SQSTM1/p62 co-immunoprecipitation versus control IgG in parental diploid human HCT116 cells

p62 (SQSTM1) is an autophagy receptor that binds ubiquitinated cargo and gathers it into cytosolic bodies for delivery to autophagosomes. Here p62 was immunoprecipitated from untreated (DMSO vehicle) parental HCT116 colon carcinoma cells. The pull-down was compared with one using a non-specific mouse IgG, so proteins ranked high are those enriched by the p62 antibody. These diploid cells serve as the reference for aneuploid lines derived from them.

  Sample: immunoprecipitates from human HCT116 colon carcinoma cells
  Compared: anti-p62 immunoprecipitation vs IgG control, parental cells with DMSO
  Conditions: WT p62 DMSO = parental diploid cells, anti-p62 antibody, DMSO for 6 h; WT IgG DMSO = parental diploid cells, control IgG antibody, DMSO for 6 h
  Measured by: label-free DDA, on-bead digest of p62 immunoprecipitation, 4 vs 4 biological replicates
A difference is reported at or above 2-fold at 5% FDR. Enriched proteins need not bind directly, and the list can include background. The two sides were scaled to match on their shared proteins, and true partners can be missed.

Of 930 proteins tested, 20 were enriched.

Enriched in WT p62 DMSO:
  NIPSNAP2, Protein NipSnap homolog 2; 10-fold
  NIPSNAP1, Protein NipSnap homolog 1; 8.4-fold
  CD44, CD44 antigen; 7.9-fold
  GAPDH, Glyceraldehyde-3-phosphate dehydrogenase; 3.7-fold
  IMMT, MICOS complex subunit MIC60; 2.4-fold
  RBBP7, Histone-binding protein RBBP7; 2-fold

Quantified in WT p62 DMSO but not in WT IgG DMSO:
  SQSTM1, Sequestosome-1; 4/4 replicates
  SLC25A10, Mitochondrial dicarboxylate carrier; 4/4 replicates
  TMEM160, Transmembrane protein 160; 4/4 replicates
  ETFA, Electron transfer flavoprotein subunit alpha, mitochondrial; 4/4 replicates
  C6orf132, Uncharacterized protein C6orf132; 4/4 replicates
  MRPL10, Large ribosomal subunit protein uL10m; 4/4 replicates
  NUP35, Nucleoporin NUP35; 4/4 replicates
  MRPL53, Large ribosomal subunit protein mL53; 4/4 replicates
  MVP, Major vault protein; 4/4 replicates
  EGFL7, Epidermal growth factor-like protein 7; 4/4 replicates
  PUF60, Poly(U)-binding-splicing factor PUF60; 4/4 replicates
  IARS1, Isoleucine--tRNA ligase, cytoplasmic; 4/4 replicates
  EIF3B, Eukaryotic translation initiation factor 3 subunit B; 4/4 replicates
  SLC25A22, Mitochondrial glutamate carrier 1; 4/4 replicates

Among proteins with a measured fold change, the strongest enrichments are NIPSNAP2 and NIPSNAP1, mitochondrial proteins known to recruit autophagy receptors to damaged mitochondria. Several other mitochondrial proteins, such as ETFA, SLC25A10 and the mitoribosomal MRPL10 and MRPL53, were detected only with the p62 antibody. Values reflect enrichment over the IgG background, not cellular abundance.